Proteins co-purifying with wild-type eGFP-FUS versus eGFP alone in human HEK293T cell lysates (1 to 206 of 413)

FUS is a mostly nuclear RNA-binding protein that can undergo liquid–liquid phase separation, and mutations in its gene cause a familial form of ALS. Wild-type FUS fused to eGFP was expressed in HEK293T cells and pulled down from lysates with anti-GFP nanobodies coupled to magnetic beads, under conditions meant to capture its non-phase-separated form. Proteins recovered with it were compared with those recovered from cells expressing FLAG-eGFP alone, which controls for binding to the beads or the tag.

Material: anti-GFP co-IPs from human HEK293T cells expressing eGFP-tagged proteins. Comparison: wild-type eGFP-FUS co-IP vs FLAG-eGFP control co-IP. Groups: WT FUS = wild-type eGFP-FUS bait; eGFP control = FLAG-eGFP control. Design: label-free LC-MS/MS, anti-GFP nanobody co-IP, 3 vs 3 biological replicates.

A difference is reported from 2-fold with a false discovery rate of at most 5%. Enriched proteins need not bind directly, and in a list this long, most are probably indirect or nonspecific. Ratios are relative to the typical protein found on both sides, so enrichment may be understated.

Of 863 proteins compared, 413 were enriched.

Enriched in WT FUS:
VIRMA (Protein virilizer homolog): 420x, 3/3 agree; HELZ (Probable helicase with zinc finger domain): 400x, 3/3 agree; RPS17 (Small ribosomal subunit protein eS17): 290x, 3/3 agree; MOV10 (Helicase MOV-10): 210x, 3/3 agree; SNRNP70 (U1 small nuclear ribonucleoprotein 70 kDa): 160x, 3/3 agree; NKRF (NF-kappa-B-repressing factor): 150x, 3/3 agree; SRSF10 (Serine/arginine-rich splicing factor 10): 88x, 3/3 agree; DHX57 (Putative ATP-dependent RNA helicase DHX57): 84x, 3/3 agree; RPS13 (Small ribosomal subunit protein uS15): 80x, 3/3 agree; DDX1 (ATP-dependent RNA helicase DDX1): 76x, 3/3 agree; CHERP (Calcium homeostasis endoplasmic reticulum protein): 72x, 3/3 agree; WDR36 (WD repeat-containing protein 36): 68x, 3/3 agree; FUS (RNA-binding protein FUS): 47x, 3/3 agree; RPS16 (Small ribosomal subunit protein uS9): 47x, 3/3 agree; LARP1 (La-related protein 1): 47x, 3/3 agree; RBM34 (RNA-binding protein 34): 45x, 3/3 agree; U2SURP (U2 snRNP-associated SURP motif-containing protein): 45x, 3/3 agree; IGF2BP3 (Insulin-like growth factor 2 mRNA-binding protein 3): 44x, 3/3 agree.
RPS3 (Small ribosomal subunit protein uS3): 41x, 3/3 agree; RPS20 (Small ribosomal subunit protein uS10): 41x, 3/3 agree; RTCB (RNA-splicing ligase RtcB homolog): 40x, 3/3 agree; RPS9 (Small ribosomal subunit protein uS4): 38x, 3/3 agree; UPF1 (Regulator of nonsense transcripts 1): 37x, 3/3 agree; ASCC3 (Activating signal cointegrator 1 complex subunit 3): 36x, 3/3 agree; FTSJ3 (pre-rRNA 2'-O-ribose RNA methyltransferase FTSJ3): 36x, 3/3 agree; SRSF7 (Serine/arginine-rich splicing factor 7): 34x, 3/3 agree; RPL13 (Large ribosomal subunit protein eL13): 29x, 3/3 agree; HNRNPUL1 (Heterogeneous nuclear ribonucleoprotein U-like protein 1): 28x, 3/3 agree; RPS14 (Small ribosomal subunit protein uS11): 28x, 3/3 agree; SRSF9 (Serine/arginine-rich splicing factor 9): 27x, 3/3 agree; KRR1 (KRR1 small subunit processome component homolog): 27x, 3/3 agree; RPS18 (Small ribosomal subunit protein uS13): 26x, 3/3 agree; EIF4G1 (Eukaryotic translation initiation factor 4 gamma 1): 26x, 3/3 agree; RPL29 (Large ribosomal subunit protein eL29): 26x, 3/3 agree; RPS7 (Small ribosomal subunit protein eS7): 25x, 3/3 agree; SERBP1 (SERPINE1 mRNA-binding protein 1): 25x, 3/3 agree.
TNPO1 (Transportin-1): 24x, 3/3 agree; FOCAD (Focadhesin): 23x, 3/3 agree; TRA2B (Transformer-2 protein homolog beta): 23x, 3/3 agree; PABPC1 (Polyadenylate-binding protein 1): 22x, 3/3 agree; PABPC4 (Polyadenylate-binding protein 4): 22x, 3/3 agree; SRSF3 (Serine/arginine-rich splicing factor 3): 22x, 3/3 agree; RPL5 (Large ribosomal subunit protein uL18): 21x, 3/3 agree; ZNF326 (DBIRD complex subunit ZNF326): 21x, 3/3 agree; RPSA (Small ribosomal subunit protein uS2): 21x, 3/3 agree; XRN2 (5'-3' exoribonuclease 2): 21x, 3/3 agree; RPS25 (Small ribosomal subunit protein eS25): 20x, 3/3 agree; RPS11 (Small ribosomal subunit protein uS17): 19x, 3/3 agree; RPL10 (Large ribosomal subunit protein uL16): 19x, 3/3 agree; YBX3 (Y-box-binding protein 3): 18x, 3/3 agree; NOC3L (Nucleolar complex protein 3 homolog): 18x, 3/3 agree; RPS4X (Small ribosomal subunit protein eS4, X isoform): 18x, 3/3 agree; KHSRP (Far upstream element-binding protein 2): 17x, 3/3 agree; XRN1 (5'-3' exoribonuclease 1): 16x, 3/3 agree.
ELAVL1 (ELAV-like protein 1): 15x, 3/3 agree; NOC4L (Nucleolar complex protein 4 homolog): 15x, 3/3 agree; URB1 (Nucleolar pre-ribosomal-associated protein 1): 14x, 3/3 agree; AKAP8 (A-kinase anchor protein 8): 14x, 3/3 agree; RPL7A (Large ribosomal subunit protein eL8): 14x, 3/3 agree; RPL3 (Large ribosomal subunit protein uL3): 14x, 3/3 agree; RACK1 (Small ribosomal subunit protein RACK1): 13x, 3/3 agree; SYNCRIP (Heterogeneous nuclear ribonucleoprotein Q): 13x, 3/3 agree; RPL35A (Large ribosomal subunit protein eL33): 13x, 3/3 agree; EIF3A (Eukaryotic translation initiation factor 3 subunit A): 12x, 3/3 agree; RPS8 (Small ribosomal subunit protein eS8): 12x, 3/3 agree; DDX17 (Probable ATP-dependent RNA helicase DDX17): 12x, 3/3 agree; RPL6 (Large ribosomal subunit protein eL6): 12x, 3/3 agree; RPS3A (Small ribosomal subunit protein eS1): 12x, 3/3 agree; DDX5 (Probable ATP-dependent RNA helicase DDX5): 12x, 3/3 agree; YLPM1 (YLP motif-containing protein 1): 12x, 3/3 agree; RPL15 (Large ribosomal subunit protein eL15): 12x, 3/3 agree; RPL27 (Large ribosomal subunit protein eL27): 11x, 3/3 agree.
SSB (Lupus La protein): 11x, 3/3 agree; SRSF6 (Serine/arginine-rich splicing factor 6): 11x, 3/3 agree; MARS1 (Methionine--tRNA ligase, cytoplasmic): 11x, 3/3 agree; RPL27A (Large ribosomal subunit protein uL15): 11x, 3/3 agree; RPL36A (Large ribosomal subunit protein eL42): 10x, 3/3 agree; FMR1 (Fragile X messenger ribonucleoprotein 1): 10x, 3/3 agree; RPL18A (Large ribosomal subunit protein eL20): 10x, 3/3 agree; PRMT5 (Protein arginine N-methyltransferase 5): 9.7x, 3/3 agree; RPL34 (Large ribosomal subunit protein eL34): 9.6x, 3/3 agree; RPL18 (Large ribosomal subunit protein eL18): 9.6x, 3/3 agree; RPL4 (Large ribosomal subunit protein uL4): 9.5x, 3/3 agree; IGF2BP1 (Insulin-like growth factor 2 mRNA-binding protein 1): 9.5x, 3/3 agree; RPL10A (Large ribosomal subunit protein uL1): 9.3x, 3/3 agree; BRIX1 (Ribosome biogenesis protein BRX1 homolog): 9.1x, 3/3 agree; RPL13A (Large ribosomal subunit protein uL13): 9x, 3/3 agree; RPL21 (Large ribosomal subunit protein eL21): 7.9x, 3/3 agree; KPNA2 (Importin subunit alpha-1): 7.6x, 3/3 agree; NOLC1 (Nucleolar and coiled-body phosphoprotein 1): 7.6x, 3/3 agree.
ADAR (Double-stranded RNA-specific adenosine deaminase): 7.5x, 3/3 agree; SFPQ (Splicing factor, proline- and glutamine-rich): 7.3x, 3/3 agree; RPL7 (Large ribosomal subunit protein uL30): 7.2x, 3/3 agree; ILF3 (Interleukin enhancer-binding factor 3): 7.2x, 3/3 agree; RPL28 (Large ribosomal subunit protein eL28): 7.1x, 3/3 agree; NCBP1 (Nuclear cap-binding protein subunit 1): 7x, 3/3 agree; RPL19 (Large ribosomal subunit protein eL19): 7x, 3/3 agree; RPS24 (Small ribosomal subunit protein eS24): 6.9x, 3/3 agree; RPL12 (Large ribosomal subunit protein uL11): 6.8x, 3/3 agree; ENO1 (Alpha-enolase): 6.8x, 3/3 agree; SNRPD2 (Small nuclear ribonucleoprotein Sm D2): 6.7x, 3/3 agree; RPLP0/RPLP0P6 (Large ribosomal subunit protein uL10): 6.7x, 3/3 agree; DDX21 (Nucleolar RNA helicase 2): 6.7x, 3/3 agree.

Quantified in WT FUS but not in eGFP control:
DDX54 (ATP-dependent RNA helicase DDX54): 3/3 replicates; DKC1 (H/ACA ribonucleoprotein complex subunit DKC1): 3/3 replicates; RPS19 (Small ribosomal subunit protein eS19): 3/3 replicates; SUMF2 (Inactive C-alpha-formylglycine-generating enzyme 2): 3/3 replicates; FAM120A (Constitutive coactivator of PPAR-gamma-like protein 1): 3/3 replicates; PRRC2A (Protein PRRC2A): 3/3 replicates; HELZ2 (3'-5' exoribonuclease HELZ2): 3/3 replicates; SRSF1 (Serine/arginine-rich splicing factor 1): 3/3 replicates; RBM28 (RNA-binding protein 28): 3/3 replicates; EDC4 (Enhancer of mRNA-decapping protein 4): 3/3 replicates; DHX36 (ATP-dependent DNA/RNA helicase DHX36): 3/3 replicates; PIKFYVE (1-phosphatidylinositol 3-phosphate 5-kinase): 3/3 replicates; SH2D4A (SH2 domain-containing protein 4A): 3/3 replicates; GEMIN5 (Gem-associated protein 5): 3/3 replicates; COIL (Coilin): 3/3 replicates; CAPRIN1 (Caprin-1): 3/3 replicates; TAF15 (TATA-binding protein-associated factor 2N): 3/3 replicates; RPL31 (Large ribosomal subunit protein eL31): 3/3 replicates; IGF2BP2 (Insulin-like growth factor 2 mRNA-binding protein 2): 3/3 replicates; GEMIN4 (Gem-associated protein 4): 3/3 replicates; RPLP2 (Large ribosomal subunit protein P2): 3/3 replicates; PURA (Transcriptional activator protein Pur-alpha): 3/3 replicates; ZCCHC3 (Zinc finger CCHC domain-containing protein 3): 3/3 replicates; DDX20 (Probable ATP-dependent RNA helicase DDX20): 3/3 replicates; KRI1 (Protein KRI1 homolog): 3/3 replicates; G3BP1 (Ras GTPase-activating protein-binding protein 1): 3/3 replicates; FXR2 (RNA-binding protein FXR2): 3/3 replicates.
PATL1 (Protein PAT1 homolog 1): 3/3 replicates; NIP7 (60S ribosome subunit biogenesis protein NIP7 homolog): 3/3 replicates; CPSF2 (Cleavage and polyadenylation specificity factor subunit 2): 3/3 replicates; NUDT9 (ADP-ribose pyrophosphatase, mitochondrial): 3/3 replicates; EBNA1BP2 (Probable rRNA-processing protein EBP2): 3/3 replicates; WDR3 (WD repeat-containing protein 3): 3/3 replicates; ASXL1 (Polycomb group protein ASXL1): 3/3 replicates; DHX29 (ATP-dependent RNA helicase DHX29): 3/3 replicates; ZFR (Zinc finger RNA-binding protein): 3/3 replicates; AGO2 (Protein argonaute-2): 3/3 replicates; TOE1 (Target of EGR1 protein 1): 3/3 replicates; PLOD1 (Procollagen-lysine,2-oxoglutarate 5-dioxygenase 1): 3/3 replicates; BCLAF1 (Bcl-2-associated transcription factor 1): 3/3 replicates; QARS1 (Glutamine--tRNA ligase): 3/3 replicates; SNU13 (NHP2-like protein 1): 3/3 replicates; NVL (Nuclear valosin-containing protein-like): 3/3 replicates; RPS29 (Small ribosomal subunit protein uS14): 3/3 replicates; STAU1 (Double-stranded RNA-binding protein Staufen homolog 1): 3/3 replicates; STARD9 (StAR-related lipid transfer protein 9): 3/3 replicates; SNRPC (U1 small nuclear ribonucleoprotein C): 3/3 replicates; EIF3C/EIF3CL (Eukaryotic translation initiation factor 3 subunit C): 3/3 replicates; YWHAE (14-3-3 protein epsilon): 3/3 replicates; STRBP (Spermatid perinuclear RNA-binding protein): 3/3 replicates; LARP4B (La-related protein 4B): 3/3 replicates; USP10 (Ubiquitin carboxyl-terminal hydrolase 10): 3/3 replicates; MAP7D1 (MAP7 domain-containing protein 1): 3/3 replicates; CASC3 (Protein CASC3): 3/3 replicates.
ZC3H4 (Zinc finger CCCH domain-containing protein 4): 3/3 replicates; TNRC6B (Trinucleotide repeat-containing gene 6B protein): 3/3 replicates; RPL35 (Large ribosomal subunit protein uL29): 3/3 replicates; CHLSN (Protein cholesin): 3/3 replicates; MAGOHB (Protein mago nashi homolog 2): 3/3 replicates; HNRNPUL2 (Heterogeneous nuclear ribonucleoprotein U-like protein 2): 3/3 replicates; DDX23 (Probable ATP-dependent RNA helicase DDX23): 3/3 replicates; SRRT (Serrate RNA effector molecule homolog): 3/3 replicates; RRP9 (U3 small nucleolar RNA-interacting protein 2): 3/3 replicates; RPL26 (Large ribosomal subunit protein uL24): 3/3 replicates; LARP4 (La-related protein 4): 3/3 replicates; SRSF5 (Serine/arginine-rich splicing factor 5): 3/3 replicates; STRAP (Serine-threonine kinase receptor-associated protein): 3/3 replicates; TRA2A (Transformer-2 protein homolog alpha): 3/3 replicates; ATXN2L (Ataxin-2-like protein): 3/3 replicates; ZCCHC8 (Zinc finger CCHC domain-containing protein 8): 3/3 replicates; NHP2 (H/ACA ribonucleoprotein complex subunit 2): 3/3 replicates; LUC7L (Putative RNA-binding protein Luc7-like 1): 3/3 replicates; DDX51 (ATP-dependent RNA helicase DDX51): 3/3 replicates; SMN1 (Survival motor neuron protein): 3/3 replicates; RRP1B (Ribosomal RNA processing protein 1 homolog B): 3/3 replicates; ASCC2 (Activating signal cointegrator 1 complex subunit 2): 3/3 replicates; RPS28 (Small ribosomal subunit protein eS28): 3/3 replicates; INPP4A (Inositol polyphosphate-4-phosphatase type I A): 3/3 replicates; RNF213 (E3 ubiquitin-protein ligase RNF213): 3/3 replicates; SART3 (Spliceosome associated factor 3, U4/U6 recycling protein): 3/3 replicates; MRPS22 (Small ribosomal subunit protein mS22): 3/3 replicates.
TRIM28 (Transcription intermediary factor 1-beta): 3/3 replicates; RARS1 (Arginine--tRNA ligase, cytoplasmic): 3/3 replicates; EIF3F (Eukaryotic translation initiation factor 3 subunit F): 3/3 replicates; THRAP3 (Thyroid hormone receptor-associated protein 3): 3/3 replicates; CPSF6 (Cleavage and polyadenylation specificity factor subunit 6): 3/3 replicates; STAU2 (Double-stranded RNA-binding protein Staufen homolog 2): 3/3 replicates; NOP14 (Nucleolar protein 14): 3/3 replicates; BYSL (Bystin): 3/3 replicates; LUC7L3 (Luc7-like protein 3): 3/3 replicates; PUM1 (Pumilio homolog 1): 3/3 replicates; TRIM41 (E3 ubiquitin-protein ligase TRIM41): 3/3 replicates; SKIC3 (Superkiller complex protein 3): 3/3 replicates; DDX24 (ATP-dependent RNA helicase DDX24): 3/3 replicates; L1RE1 (LINE-1 retrotransposable element ORF1 protein): 3/3 replicates; DDX6 (Probable ATP-dependent RNA helicase DDX6): 3/3 replicates; EIF3M (Eukaryotic translation initiation factor 3 subunit M): 3/3 replicates; FIP1L1 (Pre-mRNA 3'-end-processing factor FIP1): 3/3 replicates; GEMIN2 (Gem-associated protein 2): 3/3 replicates; RP9 (Retinitis pigmentosa 9 protein): 3/3 replicates; PRKRA (Interferon-inducible double-stranded RNA-dependent protein kinase activator A): 3/3 replicates; RRS1 (Ribosome biogenesis regulatory protein homolog): 3/3 replicates; EIF3I (Eukaryotic translation initiation factor 3 subunit I): 3/3 replicates.

Many of the most enriched proteins are pre-mRNA processing factors, such as U1 snRNP 70K, SRSF7, SRSF10, U2SURP and CHERP. RNA helicases and mRNA regulators (MOV10, HELZ, DDX1, UPF1, LARP1) are also prominent. Several small ribosomal subunit proteins are enriched too, and some of these partners may be held to FUS through shared RNA rather than by direct contact.